# Homo sapiens ELAV-like protein 4 (ELAVL4) [P26378]

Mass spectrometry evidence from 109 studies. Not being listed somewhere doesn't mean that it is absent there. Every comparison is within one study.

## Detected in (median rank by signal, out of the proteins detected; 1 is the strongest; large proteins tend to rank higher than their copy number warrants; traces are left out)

- iPSC-derived dopaminergic neurons — no. 160 of 8800 (1 study)
- KCNR cells — no. 240 of 8700 (1 study)
- IMR-32 cells — no. 150 of 3200 (1 study)
- MAST109 cells — no. 300 of 8700 (1 study)
- Mast97 cells — no. 300 of 8700 (1 study)
- iPSC-derived neurons — no. 290 of 6900 (5 studies, 160 to 4200)
- induced neurons — no. 450 of 6700 (4 studies, 250 to 1400)
- differentiated SH-SY5Y cells — no. 200 of 1300 (1 study)
- SK-N-BE(2) cells (Homo sapiens with Human alphaherpesvirus 3) — no. 420 of 5600 (1 study)
- SH-SY5Y cells — no. 480 of 7000 (15 studies, middle half 310 to 680)
- SK-N-BE(2) cells — no. 550 of 6600 (2 studies, 340 to 750)
- neuroblastoma cells — no. 360 of 2700 (2 studies, 330 to 380)
- SK-N-SH cells — no. 430 of 3300 (1 study)
- SK-N-SH cells (Homo sapiens with Japanese encephalitis virus) — no. 430 of 3200 (1 study)
- pluripotent stem cell-derived neurons — no. 520 of 4100 (1 study)
- SK-N-SH cells (Homo sapiens with West Nile virus) — no. 480 of 3200 (1 study)
- NBL-S cells — no. 550 of 3900 (1 study)
- skeletal muscle organoids — no. 270 of 920 (1 study)
- iPSC-derived cortical neurons — no. 680 of 5500 (2 studies, 450 to 900)
- midbrain organoids — no. 500 of 2500 (1 study)
- frontal cortex — no. 760 of 5300 (2 studies, 340 to 1200)
- hippocampal graft (Homo sapiens with Mus musculus) — no. 1100 of 7600 (1 study)
- frontal lobe — no. 660 of 3000 (1 study)
- occipital cortex — no. 770 of 3800 (1 study)
- cortical neurons — no. 750 of 2200 (1 study)
- brain — no. 1200 of 4700 (3 studies, 610 to 1400)
- lymphoma cell lines — no. 1600 of 9100 (1 study)
- premotor cortex — no. 1100 of 3700 (1 study)
- BE(2)-C cells — no. 1300 of 5400 (2 studies, 860 to 1800)
- cerebral organoids — no. 1300 of 5100 (6 studies, 650 to 4300)
- parietal cortex — no. 1200 of 3700 (1 study)
- temporal cortex — no. 1400 of 5300 (1 study)
- neurons — no. 1500 of 5800 (1 study)
- double-positive cells — no. 1600 of 5800 (1 study)
- medulloblastoma tumor — no. 2000 of 8300 (1 study)
- medulloblastoma — no. 2000 of 7700 (2 studies)
- cortical plate — no. 1200 of 2600 (1 study)
- cerebral cortex — no. 1600 of 4700 (4 studies, 720 to 2600)
- temporal lobe — no. 1400 of 3800 (1 study)
- diffuse intrinsic pontine glioma cells — no. 1300 of 2600 (1 study)
- iPSC-derived neural cells — no. 2300 of 8300 (1 study)
- hippocampus — no. 1900 of 4100 (2 studies, 1100 to 2600)
- Merkel cell carcinoma xenograft tumor (Homo sapiens with Mus musculus) — no. 3000 of 11000 (1 study)
- NLF cells — no. 1800 of 3600 (1 study)
- NB1 cells — no. 2800 of 8300 (2 studies, 2000 to 3600)
- telencephalic organoids — no. 2500 of 5900 (1 study)
- SK-N-BE(2)-C cells — no. 2300 of 4700 (1 study)
- motor cortex — no. 1900 of 3000 (1 study)
- pheochromocytoma cells — no. 2100 of 3600 (1 study)
- pancreatic islets — no. 3000 of 6900 (1 study)
- teratoma — no. 2200 of 3400 (1 study)
- iPSC-derived neuronal cells — no. 3300 of 7600 (1 study)
- neural progenitor cells — no. 2900 of 5700 (1 study)
- kidney tubules — no. 2700 of 5000 (1 study)
- MCF10A cells — no. 3500 of 8300 (2 studies, 2100 to 4900)
- glioblastoma tumor — no. 2200 of 3100 (1 study)
- white matter — no. 2700 of 4700 (2 studies, 1000 to 4300)
- endometrium — no. 2500 of 4000 (1 study)
- CHME3 cells — no. 2400 of 3800 (1 study)
- prefrontal cortex — no. 2900 of 5100 (2 studies, 1100 to 4700)
- cortical organoids — no. 2900 of 4900 (3 studies, 2200 to 3400)
- brain organoids (Homo sapiens with Oropouche virus) — no. 3100 of 5200 (1 study)
- mobilized peripheral blood CD34+ cells — no. 4300 of 8300 (1 study)
- trophectoderm-like cells — no. 4600 of 8600 (1 study)
- HFFF-TERT fibroblasts — no. 4000 of 5700 (1 study)
- leukemic stem/progenitor cells — no. 4700 of 7800 (1 study)
- U937 cells — no. 4800 of 7300 (1 study)
- iPSC-derived macrophages — no. 5800 of 9100 (1 study)
- ovarian tumor — no. 6000 of 8900 (1 study)

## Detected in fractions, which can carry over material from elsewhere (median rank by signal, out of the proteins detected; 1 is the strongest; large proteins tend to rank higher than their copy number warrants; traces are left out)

- spinal microtissues, culture medium — no. 220 of 830 (1 study)
- fetal cortex cerebroids, soluble ECM fraction — no. 490 of 2800 (1 study)
- iPSC-derived cortical neurons, insoluble fraction — no. 620 of 3200 (1 study)
- neuroblastoma xenograft, plasma membrane — no. 710 of 4200 (1 study)
- SH-SY5Y cells, mitochondria — no. 690 of 3000 (1 study)

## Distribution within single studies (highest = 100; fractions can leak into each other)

- autonomic ganglia cancer cell lines 100, bone cancer cell lines 26, urinary tract cancer cells 23, upper aerodigestive tract cancer cell lines 22, down to pleura cancer cell lines 7
- cortical neurons 100, neural progenitor cells 9
- NBL-S cells 100, SH-SY5Y cells 89, NLF cells 38

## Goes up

- day 25 vs day 0 of differentiation [human cerebral organoids derived from stem cells]: 2.5× (n=4)
- day 43 vs day 0 of differentiation [human cerebral organoids derived from stem cells]: 2.1× (n=4)
- day 70 vs day 0 of differentiation [human cerebral organoids derived from stem cells]: 1.6× (n=4)
- neurons vs neural progenitor cells [cortical neurons differentiated from human induced pluripotent stem cells vs neural progenitor cells differentiated from human induced pluripotent stem cells]: 10× (n=6)
- cortical organoids (IDMA medium) vs undifferentiated iPSCs [10-week cortical organoids differentiated from human induced pluripotent stem cells vs human induced pluripotent stem cells (UCLiOO017-A-1 line)]: quantified only in IDMA organoid (n=3)
- cortical organoids (BrainPhys medium) vs undifferentiated iPSCs [10-week cortical organoids differentiated from human induced pluripotent stem cells vs human induced pluripotent stem cells (UCLiOO017-A-1 line)]: quantified only in BrainPhys organoid (n=3)
- 14 days of differentiation (PBS) vs undifferentiated [human neural stem cells differentiated in culture for 14 days vs human neural stem cells in culture]: 6.3× (n=3)
- Ngn2-induced neurons (18 days) vs hiPSCs [human hiPSC-derived Ngn2-induced neurons vs human hiPSCs]: 14× (n=2)
- day 2 vs day 0 of neuronal differentiation [H9 human embryonic stem cells differentiating into induced neurons by NGN2 induction]: 1.5× (n=2)
- day 4 vs day 0 of neuronal differentiation [H9 human embryonic stem cells differentiating into induced neurons by NGN2 induction]: 5.3× (n=2)
- day 6 vs day 0 of neuronal differentiation [H9 human embryonic stem cells differentiating into induced neurons by NGN2 induction]: 11× (n=2)
- day 8 vs day 0 of neuronal differentiation [H9 human embryonic stem cells differentiating into induced neurons by NGN2 induction]: 18× (n=2); this study has 2 more such comparisons
- 9 days of differentiation vs undifferentiated iPSCs [human iPSC-derived NGN2-induced glial-free excitatory neurons (igNeurons) differentiated from iPSCs]: quantified only in Day 9 (n=3)
- day 40 neurons vs undifferentiated iPSCs [human iPSC-derived NGN2-induced glial-free excitatory neurons (igNeurons) differentiated from iPSCs]: quantified only in Day 40 (n=3)
- day 7 of neuronal induction vs undifferentiated iPSCs [human iPSC-derived cells carrying doxycycline-inducible NGN2, cultured feeder-free]: 23× (n=3)
- day 14 of neuronal induction vs undifferentiated iPSCs [human iPSC-derived cells carrying doxycycline-inducible NGN2, cultured feeder-free]: 20× (n=3)
- day 3 of neuronal differentiation vs undifferentiated iPSCs [human KOLF2.1J iPSCs differentiated into neurons in culture]: quantified only in day 3 (n=5)
- day 7 of neuronal differentiation vs undifferentiated iPSCs [human KOLF2.1J iPSCs differentiated into neurons in culture]: quantified only in day 7 (n=5)
- day 10 of neuronal differentiation vs undifferentiated iPSCs [human KOLF2.1J iPSCs differentiated into neurons in culture]: quantified only in day 10 (n=5)
- day 14 of neuronal differentiation vs undifferentiated iPSCs [human KOLF2.1J iPSCs differentiated into neurons in culture]: quantified only in day 14 (n=5); this study has 2 more such comparisons
- day 5 vs day 0 of doxycycline-induced NGN3 differentiation [human NGN3-inducible iPSC-derived neurons (NGN3m line) differentiated in culture]: quantified only in Day 5 (n=3)
- day 5 vs day 3 of doxycycline-induced NGN3 differentiation [human NGN3-inducible iPSC-derived neurons (NGN3m line) differentiated in culture]: 5.4× (n=3)
- day 15 of differentiation vs day 0, wild type [human LUHMES cells differentiated towards neurons in culture]: quantified only in WT day 15 (n=3)
- large cell neuroendocrine carcinoma vs adenocarcinoma [early-stage non-small cell lung cancer tumours]: 4.7× (n=10)
- differentiation time point 10 vs time point 1 [human iPSC-derived patterned motor neurons]: 5.1× (n=2)
- 3D neurosphere culture vs 2D monolayer culture [iPSC-derived neural stem cells from human donors]: 1.4× (n=5)
- day 3 vs day 0 of neuronal induction, 2D culture [human ReNcell neural stem cells differentiated into neurons]: 8.2× (n=2)
- day 8 vs day 0 of neuronal induction, 2D culture [human ReNcell neural stem cells differentiated into neurons]: 4.3× (n=2)
- day 18 vs day 0 of neuronal induction, 2D culture [human ReNcell neural stem cells differentiated into neurons]: 2.3× (n=2)
- day 3 vs day 0 of neuronal induction, 3D culture [human ReNcell neural stem cells differentiated into neurons]: 2.7× (n=2); this study has 2 more such comparisons
- retinoic acid (7 days) vs vehicle [human SH-SY5Y neuroblastoma cells]: 1.7× (n=3)
- differentiated vs undifferentiated, wild type [human SH-SY5Y neuroblastoma cells]: 4× (n=3)
- FT671 vs DMSO, undifferentiated [human SH-SY5Y neuroblastoma cells]: 1.6× (n=3)
- 4 days vs 0 min of differentiation [human pluripotent stem cells differentiating into cerebral organoids]: 1.8× (n=4)
- 8 days vs 0 min of differentiation [human pluripotent stem cells differentiating into cerebral organoids]: 7.2× (n=4)
- DON vs untreated [human U937 promonocytic cells]: 1.3× (n=3)

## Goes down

- prototypic OROV BeAn infection vs mock [brain organoids derived from human induced pluripotent stem cells]: 1.7× (n=3)
- replicative senescence vs proliferative cells [human IMR90 lung fibroblasts]: 1.6× (n=4)
- HSV-1 (MOI 0.1, 5 days) vs mock infection [human iPSC-derived (KOLF2.1J) neurons differentiated for 21 days]: 1.7× (n=3)
- differentiation for 10 days vs undifferentiated, wild type [human SH-SY5Y neuroblastoma cells]: 2.3× (n=3)

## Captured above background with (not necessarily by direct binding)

- anti-HTT antibody pull-down vs anti-GFP antibody pull-down [anti-immunoprecipitates from human iPSC-derived striatal neurons]: 2.3× (n=12)
- anti-BOLL pull-down vs IgG control pull-down [immunoprecipitates from oocyte-like cells differentiated from human H9 embryonic stem cells with BMP4 and BOLL overexpression]: quantified only in anti-BOLL (n=2)

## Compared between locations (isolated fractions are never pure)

- isolated cerebral vessels vs bulk cortical tissue [cortical brain tissue of healthy adult humans]: 3.1× higher (n=4)
- DCX-YFP high vs DCX-YFP negative cells, time point 1 [FACS-sorted cells from human cerebral organoids carrying a DCX-YFP reporter]: 22× higher (n=3)
- DCX-YFP positive vs negative cells, time point 2 [FACS-sorted cells from human cerebral organoids carrying a DCX-YFP reporter]: 9.7× higher (n=3)
- DCX-YFP positive vs negative cells, time point 3 [FACS-sorted cells from human cerebral organoids carrying a DCX-YFP reporter]: 15× higher (n=3)
- cortical plate vs ventricular zone [microdissected layers of human developing neocortex]: 13× higher (n=4, technical repeats)
- neurites vs somata, wild-type ZNF804A [Homo sapiens iPSC-derived cortical neurons]: 2.1× lower (n=5)
- CD44-negative GLAST-negative oligodendrocyte-like cells vs CD44-positive GLAST-positive astrocyte-like cells [sorted cells of the IDH1-mutant astrocytoma-derived line LGG275 after growth factor withdrawal]: 4.3× higher (n=3)
- hSYN1::dTomato+ neurons vs SOX2::EGFP+ progenitors at day 40 [Homo sapiens]: 2.2× higher (n=3)
- hSYN1::dTomato+ neurons vs SOX2::EGFP+ progenitors at day 60 [Homo sapiens]: 1.9× higher (n=3)
- islets vs exocrine tissue, non-pregnant [Homo sapiens]: 2.9× higher (n=6)

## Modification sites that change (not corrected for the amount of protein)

- S233 phosphorylation (P26378): 8 days vs 0 min of differentiation [human pluripotent stem cells differentiating into cerebral organoids]: 6.1× higher (n=4)